Title: Leucyl-Alanine

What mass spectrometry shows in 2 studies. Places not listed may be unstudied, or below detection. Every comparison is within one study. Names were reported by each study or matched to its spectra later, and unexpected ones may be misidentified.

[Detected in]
  blood plasma (Mus musculus) | 1 study
  blood serum (Mus musculus) | 1 study
  feces (Mus musculus) | 1 study

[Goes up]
  high-cellulose purified diet with 8% inulin vs low-fiber purified diet, both with anti-PD-1 — feces of female C57BL/6J mice bearing subcutaneous tumors — 2.4-fold (n=6)